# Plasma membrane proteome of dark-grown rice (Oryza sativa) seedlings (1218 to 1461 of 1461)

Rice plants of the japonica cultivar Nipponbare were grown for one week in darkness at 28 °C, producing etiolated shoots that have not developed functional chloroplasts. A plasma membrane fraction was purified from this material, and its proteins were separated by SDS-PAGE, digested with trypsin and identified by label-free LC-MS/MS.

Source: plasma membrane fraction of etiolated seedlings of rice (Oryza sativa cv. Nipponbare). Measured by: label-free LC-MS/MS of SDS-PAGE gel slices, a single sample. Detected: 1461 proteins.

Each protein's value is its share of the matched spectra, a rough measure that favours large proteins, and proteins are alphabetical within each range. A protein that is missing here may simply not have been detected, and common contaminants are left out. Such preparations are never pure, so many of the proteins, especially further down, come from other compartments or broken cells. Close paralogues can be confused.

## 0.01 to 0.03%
• 24K23.23 Putative amylogenin [Q8S3N4]
• A0A0E0FIG6 Esterase
• A0A0E0FJ28 60S acidic ribosomal protein P3
• A0A0E0FPF2 Protein YIPF
• A0A0E0FS92 DUF4005 domain-containing protein
• A0A0E0FT47 MACPF domain-containing protein
• A0A0E0FV42 Non-specific lipid-transfer protein
• A0A0E0FVR7 Usp domain-containing protein
• A0A0E0FZT0 HECT domain-containing protein
• A0A0E0FZY6 RNA helicase
• A0A0E0G252 V-type proton ATPase catalytic subunit A
• A0A0E0G326 Multidrug resistance protein
• A0A0E0G3A9 ZAC
• A0A0E0G7M9 ATP synthase subunit alpha, mitochondrial
• A0A0E0G8C5 Uncharacterized protein
• A0A0E0G9D0 phosphoglycerate mutase (2,3-diphosphoglycerate-independent)
• A0A0E0GG00 Molybdate-anion transporter
• A0A0E0GI32 Uncharacterized protein
• A0A0E0GIC4 Malate dehydrogenase
• A0A0E0GIU3 Cp protein
• A0A0E0GJF5 Transmembrane 9 superfamily member
• A0A0E0GJR0 Ribosomal_S10 domain-containing protein
• A0A0E0GLD1 SMP-30/Gluconolactonase/LRE-like region domain-containing protein
• A0A0E0GQA1 Non-specific serine/threonine protein kinase
• A0A0E0GSC2 Oleosin
• A0A0E0GUU6 Bifunctional inhibitor/plant lipid transfer protein/seed storage helical domain-containing protein
• A0A0E0GV40 AAA domain-containing protein
• A0A0E0GVT5 dolichyl-phosphate beta-D-mannosyltransferase
• A0A0E0GX14 Major facilitator superfamily (MFS) profile domain-containing protein
• A0A0E0H008 Lipoyl-binding domain-containing protein
• A0A0E0H3H7 Protein kinase domain-containing protein
• A0A0E0H6C1 Phytocyanin domain-containing protein
• A0A0E0H7M5 UBIQUITIN_CONJUGAT_2 domain-containing protein
• A0A0E0H8B9 Methionine S-methyltransferase
• A0A0E0HBE1 Single-stranded DNA binding protein Ssb-like OB fold domain-containing protein
• A0A0E0HCT2 Adenine/guanine permease AZG1
• A0A0E0HDG9 40S ribosomal protein S4
• A0A0E0HEM1 Cytochrome c domain-containing protein
• A0A0E0HHY9 Cytochrome b561 and DOMON domain-containing protein
• A0A0E0HIB8 Glutathione S-transferase
• A0A0E0HJ73 HABP4_PAI-RBP1 domain-containing protein
• A0A0E0HJ85 Tr-type G domain-containing protein
• A0A0E0HJY7 Glutamine synthetase
• A0A0E0HKF3 tyrosine--tRNA ligase
• A0A0E0HU26 H(+)-exporting diphosphatase
• A0A0E0HUC1 PPM-type phosphatase domain-containing protein
• A0A0E0HXY8 DUF632 domain-containing protein
• A0A0E0HZ50 aldehyde oxidase
• A0A0E0I0U1 CN hydrolase domain-containing protein
• A0A0E0I219 60S ribosomal protein L38
• A0A0E0I289 MI domain-containing protein
• A0A0E0I2A3 SPARK domain-containing protein
• A0A0E0I2F4 PPM-type phosphatase domain-containing protein
• A0A0E0I2J4 Peptidase M16 N-terminal domain-containing protein
• A0A0E0I693 LEA_2 domain-containing protein
• A0A0E0I6Q9 MI domain-containing protein
• A0A0E0I9P4 Tobamovirus multiplication protein 2A
• A0A0E0IAN8 Phosphatidic acid phosphatase type 2/haloperoxidase domain-containing protein
• A0A0E0IC50 H15 domain-containing protein
• A0A0E0IDM6 FAS1 domain-containing protein
• A0A0E0IEE9 SBP-type domain-containing protein
• A0A0E0IEN1 Uncharacterized protein
• A0A0E0IF31 S-acyltransferase
• A0A0E0IFC5 ABC transporter domain-containing protein
• A0A0E0IGP2 Trafficking protein particle complex subunit 6B
• A0A0E0IKC8 Aldedh domain-containing protein
• A0A0E0IMQ1 DUF295 domain-containing protein
• A0A0E0IPA0 Jacalin-type lectin domain-containing protein
• A0A0E0IQE5 Ubiquitin-fold modifier-conjugating enzyme 1
• A0A0E0ITG1 TPR_REGION domain-containing protein
• A0A0E0IUL7 ABC transporter domain-containing protein
• A0A0E0J149 O-methyltransferase domain-containing protein
• A0A0E0J3K5 X8 domain-containing protein
• A0A0E0J614 Non-specific lipid-transfer protein
• A0A0E0J7D3 WD_REPEATS_REGION domain-containing protein
• A6N098 Gpi-anchored protein
• ADF2 Actin-depolymerizing factor 2 [Q9AY76]
• atpA ATP synthase subunit alpha, chloroplastic [E9KIN8]
• B1377B10.13 Glutamate decarboxylase [Q6ASV4]
• BBa0100B19.1 NIP [E2CU61]
• C6YXK7 Temperature induced lipocalin-like protein
• cb5-1 Cytochrome b5 [Q70ZZ5]
• COPZ2 Coatomer subunit zeta-2 [Q6Z844]
• CPK15 Calcium-dependent protein kinase 15 [Q6I587]
• CPK5 Calcium-dependent protein kinase 5 [Q0DYK7]
• DER2 Derlin-2 [Q851X7]
• E9LQP7 Small GTP binding protein Rab5
• ERG3 Elicitor-responsive protein 3 [Q25AG5]
• H0613H07.5 H0613H07.5 protein [Q01MK8]
• HSP81-1 Heat shock protein 81-1 [Q0J4P2]
• LOC_Os03g03430 CBS domain-containing protein, putative, expressed [Q10SE0]
• LOC_Os03g12730 Os03g0228800 protein [Q10PM6]
• LOC_Os03g21270 Expressed protein [Q10LY8]
• LOC_Os03g21550 Eukaryotic translation initiation factor 2 beta subunit, putative, expressed [Q10LV8]
• LOC_Os03g46770 Glycin-rich RNA-binding protein [Q6ASX7]
• LOC_Os10g22380 Glutamyl-tRNA synthetase family protein, expressed [Q8S5M6]
• LOC_Os10g31950 3-ketoacyl-CoA thiolase 2, peroxisomal, putative, expressed [Q94LR9]
• LOC_Os11g01620 Leucine Rich Repeat family protein, expressed [Q2RBL3]
• LOC_Os11g29700 Expressed protein [Q2R450]
• LOC_Os11g41130 Os11g0629200 protein [Q2R0X0]
• LOC_Os12g05050 Os12g0145100 protein [Q2QXS4]
• LOC_Os12g10320 Os12g0204500 protein [Q2QW75]
• LOC_Os12g21798 40S ribosomal protein S3a [Q0INR5]
• LOC_Os12g32620 Pollen-specific protein SF3, putative, expressed [Q2QQ10]
• LOC_Os12g41220 Os12g0605400 protein [Q2QMG7]
• lrk1 Lectin receptor kinase 1 [Q6ZIQ8]
• MLO MLO-like protein [B9F0L1]
• MST6 Sugar transport protein MST6 [Q6Z401]
• OJ1118_D07.26-1 Os07g0134000 protein [Q6ZLK8]
• OJ1742_G01.36-1 Os09g0322000 protein [Q69NC3]
• Os01g0166100 Probable staphylococcal-like nuclease CAN1 [Q942N7]
• Os01g0195500 Translation machinery-associated protein 22 [Q5SMX7]
• Os01g0196500 PRA1 family protein [B7FAB9]
• Os01g0615300 Os01g0615300 protein [Q9FTG9]
• Os01g0708600 Trafficking protein particle complex subunit [Q5N9C8]
• Os01g0750600 Os01g0750600 protein [Q5JN60]
• Os01g0754100 DNA-binding protein [Q5JML8]
• Os01g0860900 Os01g0860900 protein [Q5N7B5]
• Os01g0862300 Os01g0862300 protein [Q5N7G9]
• Os01g0877450 Os01g0877450 protein [A0A0P0VB65]
• Os01g0889000 Signal recognition particle subunit SRP72 [Q5N842]
• Os01g0929200 Os01g0929200 protein [Q8RYK7]
• Os01g0958700 Os01g0958700 protein [Q5JN47]
• Os02g0131300 ATP synthase [Q6ZG90]
• Os02g0198600 Os02g0198600 protein [Q6H734]
• Os02g0209100 Coatomer subunit beta'-2 [Q6H8D5]
• Os02g0232400 Citrate synthase [Q0E2K1]
• Os02g0284600 60S ribosomal protein L27 [Q6K4T1]
• Os02g0287000 40S ribosomal protein S3a [Q6K8B8]
• Os02g0332200 T-complex protein 1 subunit delta [Q6YUK5]
• Os02g0497700 Os02g0497700 protein [Q6K925]
• Os02g0542500 AAA ATPase containing von Willebrand factor type A (VWA) domain-like protein [Q6ESZ0]
• Os02g0686400 Os02g0686400 protein [Q6ZHC3]
• Os02g0767700 Os02g0767700 protein [Q6Z302]
• Os03g0216600 Probable glucan 1,3-alpha-glucosidase [B9F676]
• Os03g0610650 Serpin-ZXA [Q75H81]
• Os03g0645100 Pyruvate dehydrogenase E1 component subunit beta-4, chloroplastic [Q10G39]
• Os04g0545600 Os04g0545600 protein [Q0JBA5]
• Os04g0649700 Os04g0649700 protein [A0A0P0WFL8]
• Os04g0678200 OSJNBa0064G10.22 protein [Q7XKA9]
• Os05g0122600 Os05g0122600 protein [A0A0P0WHB1]
• Os05g0257100 Os05g0257100 protein [Q0DJM0]
• Os05g0400400 Os05g0400400 protein [Q0DIC9]
• Os05g0460000 Os05g0460000 protein [Q6L509]
• Os05g0594700 Os05g0594700 protein [Q5TKG1]
• Os06g0139900 Proteasome subunit beta [Q5VPF1]
• Os06g0150400 Os06g0150400 protein [Q5VML4]
• Os06g0198700 Os06g0198700 protein [Q69K62]
• Os06g0644100 Os06g0644100 protein [Q67WN6]
• Os06g0656300 CASP-like protein 2C1 [Q67W83]
• Os07g0456700 Os07g0456700 protein [Q84YR7]
• Os07g0537500 Os07g0537500 protein [Q0D5T4]
• Os07g0559400 Membrane lipoprotein lipid attachment site-containing protein-like [Q6Z402]
• Os08g0276400 Os08g0276400 protein [Q6ZG00]
• Os08g0386300 Cytochrome b5-like [Q6ZA21]
• Os08g0511400 Os08g0511400 protein [Q84YI9]
• Os08g0524600 Os08g0524600 protein [Q0J4B8]
• Os08g0526400 Os08g0526400 protein [Q0J4A3]
• Os08g0562500 Os08g0562500 protein [Q6YYV8]
• Os09g0127800 Coatomer subunit alpha-3 [Q0J3D9]
• Os10g0467600 Eukaryotic translation initiation factor isoform 4E-2 [P48600]
• Os10g0510700 Os10g0510700 protein [A0A0P0XWQ9]
• Os11g0247300 Os11g0247300 protein [A0A0N7KSP9]
• Os12g0115000 Non-specific lipid-transfer protein [A0A0P0Y6A6]
• Os12g0548501 Os12g0548501 protein [B9GDL8]
• Os12g0623900 5-methyltetrahydropteroyltriglutamate--homocysteine methyltransferase 1 [Q2QLY5]
• OsI_00040 Uncharacterized protein [A2WJP2]
• OsI_00557 Thioredoxin domain-containing protein [B8ADG2]
• OsI_01604 PUA domain-containing protein [B8A752]
• OsI_02273 DLH domain-containing protein [A2WQY7]
• OsI_03424 MHD domain-containing protein [A2WU74]
• OsI_03511 Uncharacterized protein [A2WUG1]
• OsI_037312 Probable histone H2AXb [A2ZL69]
• OsI_05590 Uncharacterized protein [B8AGI1]
• OsI_05839 RNA helicase [A2X0V4]
• OsI_06659 Vacuolar protein sorting-associated protein 29 [A2X377]
• OsI_08117 Succinate--CoA ligase [A2X7C5]
• OsI_10556 3-ketoacyl-CoA synthase [A2XE10]
• OsI_11056 CDP-diacylglycerol--glycerol-3-phosphate 3-phosphatidyltransferase [B8ALI7]
• OsI_11978 EF1_GNE domain-containing protein [A2XHU1]
• OsI_12555 Uncharacterized protein [A2XJD1]
• OsI_12908 SEC7 domain-containing protein [B8ANN1]
• OsI_13105 Uncharacterized protein [A2XKW5]
• OsI_13986 Cytochrome b-c1 complex subunit 7 [A2XN55]
• OsI_13993 Phytocyanin domain-containing protein [B8ALT7]
• OsI_14508 Uncharacterized protein [A2XPJ3]
• OsI_16488 6,7-dimethyl-8-ribityllumazine synthase [A2XV50]
• OsI_16505 MI domain-containing protein [B8ARA0]
• OsI_18067 Dolichyl-diphosphooligosaccharide--protein glycosyltransferase subunit 1 [B8AS57]
• OsI_19213 Protein kinase domain-containing protein [B8B034]
• OsI_19365 Dolichyl-diphosphooligosaccharide--protein glycosyltransferase subunit 1 [B8AWB3]
• OsI_19425 Small nuclear ribonucleoprotein Sm D2 [B8AWE4]
• OsI_20356 Protein kinase domain-containing protein [A2Y5T2]
• OsI_20453 TPT domain-containing protein [B8AZJ3]
• OsI_20477 Peptidase C14 caspase domain-containing protein [A2Y653]
• OsI_22123 SCP2 domain-containing protein [A2YAK8]
• OsI_22747 60S ribosomal protein L31 [A2YCB1]
• OsI_23871 Charged multivesicular body protein 1b [A2YFI5]
• OsI_26845 Ribosomal_L18e/L15P domain-containing protein [A2YNM6]
• OsI_26896 Protein kinase domain-containing protein [B8B8L9]
• OsI_28556 Phytocyanin domain-containing protein [A2YTB2]
• OsI_29953 Signal recognition particle receptor subunit beta [A2YX85]
• OsI_34146 Aquaporin TIP3-1 [A2Z8V2]
• OsI_34598 Uncharacterized protein [B8BI63]
• OsI_35730 ER membrane protein complex subunit 10 [A2ZD65]
• OsI_38919 Calcium-transporting ATPase [A2ZM62]
• OsI_39274 Uncharacterized protein [B8BN73]
• OSJNBa0047E24.27 Putative stress-related protein [Q75LL0]
• OSJNBa0053E05.13 Hyaluronan/mRNA-binding protein domain-containing protein [Q6I5H3]
• OSJNBa0065F09.11 Os03g0392300 protein [Q75KN8]
• OSJNBa0079B15.14 BOS complex subunit TMEM147 [Q7Y0D5]
• OSJNBa0087C10.19 DUF569 domain-containing protein [Q84T11]
• OSJNBb0021G19.12 Expressed protein [Q6F385]
• OSJNBb0034P05.1 Expressed protein [Q60DC5]
• OsJ_01668 GRPD C-terminal domain-containing protein [A2ZSU8]
• OsJ_01810 asparagine--tRNA ligase [A2ZT90]
• OsJ_12199 valine--tRNA ligase [B9FAQ6]
• OsJ_13016 Squalene synthase [B9F6K0]
• OsJ_14640 AA_TRNA_LIGASE_II domain-containing protein [B9FEY9]
• OsJ_16161 Protein kinase domain-containing protein [B9FCI3]
• OsJ_22633 MINDY_DUB domain-containing protein [B9FQV1]
• OsJ_24107 Uncharacterized protein [B9FX13]
• OsJ_24493 60S ribosomal protein L44 [B9FXK7]
• OsJ_28190 Uncharacterized protein [B9FYG3]
• OsJ_34519 BTB domain-containing protein [B9G8E5]
• OsJ_34867 X8 domain-containing protein [B9G8W3]
• OsJ_36387 Tryptophan--tRNA ligase, cytoplasmic [A3CI51]
• P0407H12.144 Breast adenocarcinoma marker-like [Q8H430]
• P0409B11.21-2 Os07g0510200 protein [Q6Z4B2]
• P0489B03.44-1 Os01g0860800 protein [Q5N7B6]
• P0605D08.22-1 Hydrolase, alpha/beta fold protein-like [Q6ESF3]
• P0681B11.31-1 Membrane protein-like [Q5ZDA3]
• P0702H08.4 3-ketoacyl-CoA synthase [Q8LQT7]
• PAS2B Very-long-chain (3R)-3-hydroxyacyl-CoA dehydratase PASTICCINO 2B [Q5ZEJ0]
• petB Cytochrome b6 [A0A0K0LKU8]
• Pid2 Receptor-like serine/threonine-protein kinase [D7F606]
• PIP1-3 Aquaporin PIP 1-3 [Q9SXF8]
• PL10B DEAD-box ATP-dependent RNA helicase 52B [Q6Z4K6]
• PPT1 Phosphoenolpyruvate/phosphate translocator 1, chloroplastic [Q69VR7]
• prx59 Peroxidase [Q5U1N4]
• PUB24 U-box domain-containing protein 24 [Q10FT0]
• PUT1 Polyamine transporter PUT1 [A2X8M8]
• SDH6 Succinate dehydrogenase subunit 6, mitochondrial [Q6ZCC4]
• SEC31 Sec31p [Q94LY4]